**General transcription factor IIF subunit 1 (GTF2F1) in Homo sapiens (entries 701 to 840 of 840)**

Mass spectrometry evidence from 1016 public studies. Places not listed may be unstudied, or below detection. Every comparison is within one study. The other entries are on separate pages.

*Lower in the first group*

* human SKOV3 ovarian cancer cells; PIK3R2 siRNA vs nonspecific siRNA: 1.8-fold (n=3)

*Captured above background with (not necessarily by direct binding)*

* anti-HA pull-downs from human A549 cells expressing HA-tagged viral proteins; HA-SARS-CoV ORF9b pull-down vs control pull-down: 9.5-fold (n=4)
* streptavidin pull-downs of biotinylated proteins from human A549 cells expressing BRD9-TurboID vs streptavidin pull-downs of biotinylated proteins from human A549 cells expressing mCherry-TurboID; BRD9-TurboID vs mCherry-TurboID control: 5.9-fold (n=3)
* immunoprecipitates from human chronic lymphocytic leukemia cells vs immunoprecipitates from human B-cell lysates; TCL1A antibody pull-down vs IgG isotype control: quantified only in CLL TCL1A IP (n=3)
* streptavidin pull-downs of biotinylated proteins from fixed human cultured cells; XIST RNA FISH+ labeling vs control: 2.1-fold (n=3)
* BioID streptavidin pull-downs of BirA*-ARGLU1 from human Flp-In T-REx 293 cells vs streptavidin pull-downs of BirA* control from human Flp-In T-REx 293 cells; BirA*-ARGLU1 pull-down vs BirA* alone, both vehicle-treated: 32-fold (n=2)
* streptavidin pull-downs from human HCT116 cells; base-edited endogenous p53-BirA* fusion vs uncut T2A-BirA* cells (no guide RNA): 2.1-fold (n=3)
* UV-crosslinked human HCT116 cells, RNA-crosslinked proteins released by targeted RNase H digestion; RNase H digestion of full-length 45S rRNA vs no RNase H: 3.9-fold (n=4)
* nascent DNA iPOND pull-downs from human HCT116 cells; EdU-biotin nascent DNA pull-down vs no biotin-azide control: quantified only in untreated (n=3)
* Strep-tag pull-downs from human HEK293 cells; One-STrEP-LGP2 pull-down vs One-STrEP-Cherry pull-down: quantified only in LGP2 bait (n=3)
* streptavidin pull-downs of biotinylated proteins from human HEK293 Flp-In T-REx cells expressing FLAG-TurboID constructs; full-length RNPS1-TurboID vs NLS-TurboID control: 3.1-fold (n=4)
* streptavidin pull-downs of biotinylated proteins from human HEK293 Flp-In T-REx cells expressing Myc-UltraID constructs; full-length RNPS1-UltraID vs NLS-UltraID control: quantified only in RNPS1 full-length (n=4)
* streptavidin pull-downs from human HEK293 cells; EHMT2-BirA*Flag pull-down vs BirA*Flag alone: 13-fold (n=3)
* streptavidin pull-downs from human HEK293 cells; BirA*Flag-tLT330 pull-down vs BirA*Flag alone: 5.4-fold (n=3)
* streptavidin pull-downs from human HEK293 cells; tLT330-BirA*Flag pull-down vs BirA*Flag alone: 4.3-fold (n=3)
* streptavidin pull-downs from human HEK-293 cells expressing AP-ubiquitin and BirA constructs; BirA-RAD18 vs BirA control, both UV-exposed with biotin: 2.6-fold (n=3)
* pull-downs with recombinant AMP-Rlig1 from lysates of human HEK293 Rlig1-knockout cells vs pull-downs with beads alone from lysates of human HEK293 Rlig1-knockout cells; AMP-Rlig1 pull-down vs bead control, unstressed cells: 6.1-fold (n=3)
* pull-downs with recombinant K57A-Rlig1 from lysates of human HEK293 Rlig1-knockout cells vs pull-downs with beads alone from lysates of human HEK293 Rlig1-knockout cells; K57A-Rlig1 pull-down vs bead control, unstressed cells: 5.5-fold (n=3)
* pull-downs with recombinant K57A-Rlig1 from lysates of human HEK293 Rlig1-knockout cells vs pull-downs with beads alone from lysates of human HEK293 Rlig1-knockout cells; K57A-Rlig1 pull-down vs bead control, menadione-treated cells: 4-fold (n=3)
* pull-downs from the nuclear fraction of DSP-crosslinked human HEK293-F cells; anti-CCT3 IP vs mock IgG IP, nuclear fraction: quantified only in nucleus CCT3 (n=4)
* streptavidin pull-downs from human HEK293T cells expressing TurboID, treated with biotin; TurboID-FOXQ1 pull-down vs TurboID alone: 5.3-fold (n=4)
* RIME pull-downs from human LNCaP prostate cancer cells; ARNTL pull-down vs IgG, cells in FBS: 2.1-fold (n=4)
* RIME pull-downs from human LNCaP prostate cancer cells; ARNTL pull-down vs IgG, cells treated with enzalutamide for 48 h: 2-fold (n=4)
* BAR pull-downs from human MCF7 cells; ERα BAR vs no-primary-antibody control: quantified only in ERα BAR (n=3)
* streptavidin pull-downs of biotinylated proteins from human MRC-5/hTERT lung fibroblasts expressing TurboID fusions; IRF9-TurboID vs TurboID-GFP, both with IFN-α2 for 120 min: quantified only in IRF9 120 min (n=3)
* RIME pull-downs from human OCI-Ly7 lymphoma cells; anti-PCGF6 pull-down vs rabbit IgG, DMSO-treated cells: 7.2-fold (n=4)
* streptavidin pull-downs of biotinylated proteins from human RKO cells expressing TurboID-TRIM52 vs streptavidin pull-downs of biotinylated proteins from human RKO cells expressing TurboID-EGFP; TurboID-TRIM52 pull-down vs TurboID-EGFP pull-down, both untreated: 2.2-fold (n=3)
* nucleic acid affinity pull-downs from lysates of human THP-1 cells; poly(I:C) vs poly(C): quantified only in poly(I:C) (n=4)
* anti-HA pull-downs of the chromatin fraction from human U2OS SPT6-AID cells; HA-RPB3 pull-down vs untagged control pull-down: 79-fold (n=3)
* streptavidin pull-downs from human U2OS Flp-In T-REx cells expressing TurboID fusions, induced with tetracycline for 24 h; TurboID-TAp53β pull-down vs TurboID alone: quantified only in TAp53β (n=3)
* streptavidin pull-downs from human U2OS Flp-In T-REx cells expressing TurboID fusions, induced with tetracycline for 24 h; TurboID-Δ40p53α pull-down vs TurboID alone: quantified only in Δ40p53α (n=3)

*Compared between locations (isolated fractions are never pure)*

* archival FFPE triple-negative breast cancer tissue, laser-microdissected cellular neighborhoods; immune-enriched vs tumor-enriched cellular neighborhood: 2.1-fold lower (n=4)
* Homo sapiens cultured cells; nucleus vs cytoplasm in mock-infected cells: 2.4-fold lower (n=4)
* Homo sapiens; fibroblasts vs iPSCs: 1.3-fold lower (n=3)
* Homo sapiens; foreskin fibroblasts vs HS980 embryonic stem cells: 1.3-fold lower (n=3)
* Homo sapiens; HCT116 vs HCT15 cells, both with BSA vehicle: 1.8-fold higher (n=6)
* Homo sapiens HEK293F cells; nuclear fraction vs cytoplasmic fraction: 2.9-fold higher (n=4)
* human HEK293T cells expressing cleavable epitope-tagged SEC61b; microsomes vs cell lysate: 1.8-fold lower (n=3)
* Homo sapiens; hepatic stellate cells vs hepatocytes: 4.5-fold higher (n=3)
* Homo sapiens; Huh-7 Lunet hepatoma cells vs HEK293 cells: 1.8-fold lower (n=4)
* Homo sapiens iPSC-derived cortical neurons; neurites vs somata, wild-type ZNF804A: 2.2-fold lower (n=5)
* Homo sapiens; KURAMOCHI vs OVSAHO cells: 1.7-fold higher (n=6)
* Homo sapiens; KURAMOCHI vs CAOV3 cells: 1.6-fold higher (n=6)
* Homo sapiens; liver sinusoidal endothelial cells vs hepatocytes: 5.7-fold higher (n=3)
* Homo sapiens; fibroblast-like synoviocytes vs mesenchymal stromal cells: 1.6-fold lower (n=5)

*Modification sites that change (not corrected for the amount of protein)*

* K421 acetylation (P35269): human HAP1 cells; MS-275 (3 µM, 24 h) vs untreated: 1.3-fold lower (n=3)
* S203 phosphorylation (P35269): human BL-2 Burkitt lymphoma cells; 30 min anti-IgM stimulation vs unstimulated, both with DMSO solvent: 2.8-fold higher (n=2)
* S377 phosphorylation (P35269): human pluripotent stem cells differentiating into cerebral organoids; 4 days vs 0 min of differentiation: 2.4-fold lower (n=4)
* S377 phosphorylation (P35269): human pluripotent stem cells differentiating into cerebral organoids; 8 days vs 0 min of differentiation: 3.4-fold lower (n=4)
* S377 and/or S380 phosphorylation (P35269): human retinal pigment epithelial cells; USP7 inhibitor (4 h) vs untreated: 1.7-fold lower (n=2)
* S377 and/or S380 phosphorylation (P35269): human retinal pigment epithelial cells; okadaic acid vs untreated: 2.2-fold lower (n=3)
* S385 phosphorylation (P35269): human 59M ovarian cancer cells; CT45 siRNA vs control siRNA, carboplatin: 1.6-fold higher (n=4)
* S385 phosphorylation (P35269): human Jurkat T cells; activation for 6 h vs unstimulated: 1.9-fold lower (n=3)
* S385 phosphorylation (P35269): human OVCAR5 ovarian cancer cells; cisplatin for 24 h vs untreated, V5-CT45 cells: quantified only in CT45 cisplatin 24h (n=4)
* S385 phosphorylation (P35269): human retinal pigment epithelial cells; okadaic acid vs untreated: 2.2-fold lower (n=3)
* S385 phosphorylation (P35269): differentiated human SGBS adipocytes at day 12; 2 µM rosiglitazone vs solvent control: 2.6-fold higher (n=4)
* S385 phosphorylation (P35269): differentiated human SGBS adipocytes at day 12 vs human SGBS preadipocytes; differentiated adipocytes (solvent) vs preadipocytes: 4.4-fold lower (n=4)
* S385 phosphorylation (P35269): human SW-480 colorectal adenocarcinoma cells; LB-100 (4 µM, 12 h) vs untreated: 1.5-fold higher (n=4)
* S385 phosphorylation (P35269): human T24 bladder cancer cells; hypoxia and glucose deprivation vs normoxia and glucose-replete: 1.7-fold higher (n=3)
* S391 phosphorylation (P35269): differentiated human SGBS adipocytes at day 12; 2 µM rosiglitazone vs solvent control: 2.8-fold higher (n=4)
* S391 phosphorylation (P35269): differentiated human SGBS adipocytes at day 12 vs human SGBS preadipocytes; differentiated adipocytes (solvent) vs preadipocytes: 3.3-fold lower (n=4)
* S431 phosphorylation (P35269): human BL-2 Burkitt lymphoma cells; 30 min anti-IgM stimulation vs unstimulated, both with DMSO solvent: 1.7-fold lower (n=2)
* S431 phosphorylation (P35269): human pluripotent stem cells differentiating into cerebral organoids; 4 days vs 0 min of differentiation: 1.5-fold higher (n=4)
* S431 phosphorylation (P35269): human pluripotent stem cells differentiating into cerebral organoids; 8 days vs 0 min of differentiation: 1.6-fold higher (n=4)
* S433 phosphorylation (P35269): human A549 cells; HBSS starvation (1 h) vs fed DMEM: 4.2-fold higher (n=6)
* S433 phosphorylation (P35269): human ACHN kidney cancer cells with RICTOR shRNA vs human ACHN kidney cancer cells with scrambled shRNA; RICTOR shRNA vs scrambled shRNA, both after ionizing irradiation: 2-fold lower (n=4)
* S433 phosphorylation (P35269): human BL-2 Burkitt lymphoma cells; 30 min anti-IgM stimulation vs unstimulated, both with DMSO solvent: 1.7-fold lower (n=2)
* S433 phosphorylation (P35269): human cardiac myocytes (HCM) in culture; 10% serum (10 min) vs untreated: 4.9-fold lower (n=4)
* S433 phosphorylation (P35269): human NCI-H358 lung cancer cells; MRTX1257 (24 h) vs DMSO: 2.9-fold higher (n=4)
* S433 phosphorylation (P35269): human HCT116 cells; Salmonella infection (30 min) vs uninfected: 1.8-fold lower (n=3)
* S433 phosphorylation (P35269): left ventricle myocardium of adult humans; advanced heart failure vs non-failing control: 1.6-fold lower (n=8)
* S433 phosphorylation (P35269): human OE19 oesophageal adenocarcinoma cells; lapatinib (24 h) vs DMSO: 2.2-fold higher (n=3)
* S433 phosphorylation (P35269): human pancreatic ductal adenocarcinoma cells; copanlisib plus subasumstat (24 h) vs vehicle control (24 h): 2.2-fold higher (n=3)
* S433 phosphorylation (P35269): human RPE1 epithelial cells; DYRK1B-SFB overexpression (doxycycline, 36 h) vs DYRK1B control line: 2.8-fold higher (n=2)
* S433 phosphorylation (P35269): human RPE-1 retinal pigment epithelial cells; DYRK1A(WT)-SFB overexpression vs parental: 1.6-fold lower (n=4)
* S433 phosphorylation (P35269): human skin-derived mast cells cultured from skin; SCF (8 min) vs untreated: 22-fold lower (n=3)
* S433 phosphorylation (P35269): human pluripotent stem cells differentiating into cerebral organoids; 4 days vs 0 min of differentiation: 2.2-fold higher (n=4)
* S433 phosphorylation (P35269): human pluripotent stem cells differentiating into cerebral organoids; 8 days vs 0 min of differentiation: 2.7-fold higher (n=4)
* S433 phosphorylation (P35269): human SU-DHL-4 cells; additional 10% serum (10 min) vs untreated: 1.5-fold lower (n=4)
* S433 phosphorylation (P35269): human SW-480 colorectal adenocarcinoma cells; LB-100 (4 µM, 12 h) vs untreated: 2-fold higher (n=4)
* S433 phosphorylation (P35269): human U251 glioblastoma cells; 10 µM L41 (72 h) vs untreated: 2.3-fold lower (n=4)
* S436 phosphorylation (P35269): human 59M ovarian cancer cells; CT45 siRNA vs control siRNA, carboplatin: 2-fold lower (n=4)
* S436 phosphorylation (P35269): human BL-2 Burkitt lymphoma cells; 30 min anti-IgM stimulation vs unstimulated, both with DMSO solvent: 1.3-fold lower (n=2)
* S436 phosphorylation (P35269): human cardiac myocytes (HCM) in culture; 10% serum (10 min) vs untreated: 7.3-fold lower (n=4)
* S436 phosphorylation (P35269): human DLD-1 cells; 10% serum (10 min) vs untreated: 2.8-fold lower (n=4)
* S436 phosphorylation (P35269): human HaCaT cells; 10% serum (10 min) vs untreated: 3.1-fold lower (n=4)
* S436 phosphorylation (P35269): human MIA PaCa-2 cells; 10% serum (10 min) vs untreated: 2.3-fold lower (n=4)
* S436 phosphorylation (P35269): human pluripotent stem cells differentiating into cerebral organoids; 8 days vs 0 min of differentiation: 1.9-fold higher (n=4)
* S442 phosphorylation (P35269): human 59M ovarian cancer cells; CT45 siRNA vs control siRNA, untreated: 1.5-fold higher (n=4)
* S442 phosphorylation (P35269): human A549 cells; HBSS starvation (1 h) vs fed DMEM: 3.7-fold higher (n=6)
* S442 phosphorylation (P35269): human D425 medulloblastoma cells; bFGF (50 ng/ml, 5 min) vs PBS, both with DMSO pretreatment: 1.3-fold higher (n=3)
* S442 phosphorylation (P35269): human OVCAR5 ovarian cancer cells; cisplatin for 24 h vs untreated, V5-CT45 cells: 2-fold higher (n=4)
* S442 phosphorylation (P35269): human RPE1 epithelial cells; DYRK1B-SFB overexpression (doxycycline, 36 h) vs DYRK1B control line: 1.8-fold higher (n=2)
* S442 phosphorylation (P35269): human skin-derived mast cells cultured from skin; SCF (30 min) vs untreated: 3.4-fold lower (n=3)
* S442 phosphorylation (P35269): human skin-derived mast cells cultured from foreskin tissue; SCF (30 min) vs untreated: 3.4-fold lower (n=3)
* S442 phosphorylation (P35269): human SW-480 colorectal adenocarcinoma cells; LB-100 (4 µM, 12 h) vs untreated: 1.9-fold higher (n=4)
* S449 phosphorylation (P35269): human PANC-1 pancreatic carcinoma cells; vvDD-IL2 vaccinia virus infection vs mock: 1.5-fold higher (n=4)
* T156 phosphorylation (P35269): human MCF7 breast cancer cells; EGF 5 nM (10 min) vs unstimulated in parental cells: 12-fold higher (n=3)
* T156 phosphorylation (P35269): human RPE-1 retinal pigment epithelial cells; kinase-dead DYRK1A(K188R)-SFB vs wild-type DYRK1A-SFB overexpression: quantified only in DYRK1A K188R overexpression (n=4)
* T304 phosphorylation (E7EUG6): human PC-3 prostate cancer cells, serum-starved overnight; clustered ephrin-A1-Fc (20 min) vs Fc control: 2.4-fold lower (n=4)
* T331 phosphorylation (P35269): human Jurkat T cells; activation for 6 h vs unstimulated: 1.7-fold lower (n=3)
* T331 phosphorylation (P35269): human PANC-1 pancreatic carcinoma cells; vvDD-IL2 vaccinia virus infection vs mock: 1.4-fold lower (n=4)
* T331 phosphorylation (P35269): human retinal pigment epithelial cells; okadaic acid vs untreated: 1.7-fold lower (n=3)
* T331 phosphorylation (P35269): human skin-derived mast cells cultured from skin; SCF (30 min) vs untreated: 1.9-fold lower (n=3)
* T331 phosphorylation (P35269): human skin-derived mast cells cultured from foreskin tissue; SCF (30 min) vs untreated: 1.9-fold lower (n=3)
* T389 phosphorylation (P35269): human NCI-H358 lung cancer cells; MRTX1257 (24 h) vs DMSO: 2.2-fold lower (n=4)
* T389 phosphorylation (P35269): human Jurkat T cells; activation for 6 h vs unstimulated: 2-fold lower (n=3)
* T389 phosphorylation (P35269): human OVCAR5 ovarian cancer cells; cisplatin for 24 h vs untreated, V5-CT45 cells: 8.9-fold higher (n=4)
* T389 phosphorylation (P35269): differentiated human SGBS adipocytes at day 12; 2 µM rosiglitazone vs solvent control: 2.3-fold higher (n=4)
* T389 phosphorylation (P35269): differentiated human SGBS adipocytes at day 12 vs human SGBS preadipocytes; differentiated adipocytes (solvent) vs preadipocytes: 3.8-fold lower (n=4)
* T389 phosphorylation (P35269): human pluripotent stem cells differentiating into cerebral organoids; 4 days vs 0 min of differentiation: 1.8-fold lower (n=4)
* T389 phosphorylation (P35269): human pluripotent stem cells differentiating into cerebral organoids; 8 days vs 0 min of differentiation: 2.3-fold lower (n=4)
* T389 phosphorylation (P35269): human T24 bladder cancer cells; hypoxia and glucose deprivation vs normoxia and glucose-replete: 2.5-fold higher (n=3)
* T427 phosphorylation (P35269): human BT-474 cells; 10% serum (10 min) vs untreated: 3.7-fold higher (n=4)
* T427 phosphorylation (P35269): human cardiac myocytes (HCM) in culture; 10% serum (10 min) vs untreated: 22-fold higher (n=4)
* T427 phosphorylation (P35269): human ML-1 cells; 10% serum (10 min) vs untreated: 6.7-fold higher (n=4)
* T427 phosphorylation (P35269): human skin-derived mast cells cultured from skin; SCF (8 min) vs untreated: quantified only in SCF 8 min (n=3)
* T437 phosphorylation (P35269): human A549 cells; HBSS starvation (1 h) vs fed DMEM: 4.1-fold higher (n=6)
* T437 phosphorylation (P35269): human cardiac myocytes (HCM) in culture; 10% serum (10 min) vs untreated: 9-fold lower (n=4)
* T445 phosphorylation (P35269): human DLD-1 cells; 10% serum (10 min) vs untreated: 1.9-fold lower (n=4)
* T445 phosphorylation (P35269): human RPE1 epithelial cells; DYRK1B-SFB overexpression (doxycycline, 36 h) vs DYRK1B control line: 1.6-fold higher (n=2)
* T445 phosphorylation (P35269): human pluripotent stem cells differentiating into cerebral organoids; 4 days vs 0 min of differentiation: 1.3-fold higher (n=4)
* T445 phosphorylation (P35269): human pluripotent stem cells differentiating into cerebral organoids; 8 days vs 0 min of differentiation: 1.6-fold higher (n=4)
* T445 phosphorylation (P35269): human SU-DHL-4 cells; additional 10% serum (10 min) vs untreated: 6.2-fold lower (n=4)
* T446 phosphorylation (P35269): human 5637 bladder cancer cells; hypoxia and glucose deprivation vs normoxia and glucose-replete: 1.7-fold higher (n=3)
* T446 phosphorylation (P35269): human A549 cells; HBSS starvation (1 h) vs fed DMEM: 2.5-fold higher (n=6)
* T446 phosphorylation (P35269): human cardiac myocytes (HCM) in culture; 10% serum (10 min) vs untreated: 2.4-fold higher (n=4)
* T446 phosphorylation (P35269): human DLD-1 cells; 10% serum (10 min) vs untreated: 1.7-fold higher (n=4)
* T446 phosphorylation (P35269): human ML-1 cells; 10% serum (10 min) vs untreated: 1.7-fold higher (n=4)
* T446 phosphorylation (P35269): human PANC-1 pancreatic carcinoma cells; vvDD-IL2 vaccinia virus infection vs mock: 1.3-fold higher (n=4)
* T446 phosphorylation (P35269): human RPE1 epithelial cells; DYRK1B-SFB overexpression (doxycycline, 36 h) vs DYRK1B control line: 2.1-fold higher (n=2)
* T446 phosphorylation (P35269): human RPE-1 retinal pigment epithelial cells; DYRK1A(WT)-SFB overexpression vs parental: 5.6-fold higher (n=4)
* T446 phosphorylation (P35269): human RPE-1 retinal pigment epithelial cells; kinase-dead DYRK1A(K188R)-SFB vs wild-type DYRK1A-SFB overexpression: 6.6-fold lower (n=4)
* T446 phosphorylation (P35269): differentiated human SGBS adipocytes at day 12; 2 µM rosiglitazone vs solvent control: 2.7-fold higher (n=4)
* T446 phosphorylation (P35269): differentiated human SGBS adipocytes at day 12 vs human SGBS preadipocytes; differentiated adipocytes (solvent) vs preadipocytes: 6.1-fold lower (n=4)
* T446 phosphorylation (P35269): human skin-derived mast cells cultured from skin; SCF (30 min) vs untreated: 1.8-fold lower (n=3)
* T446 phosphorylation (P35269): human skin-derived mast cells cultured from foreskin tissue; SCF (30 min) vs untreated: 1.8-fold lower (n=3)
* T446 phosphorylation (P35269): human pluripotent stem cells differentiating into cerebral organoids; 4 days vs 0 min of differentiation: 1.7-fold higher (n=4)
* T446 phosphorylation (P35269): human pluripotent stem cells differentiating into cerebral organoids; 8 days vs 0 min of differentiation: 1.4-fold higher (n=4)
* T446 phosphorylation (P35269): human T24 bladder cancer cells; hypoxia and glucose deprivation vs normoxia and glucose-replete: 2.1-fold higher (n=3)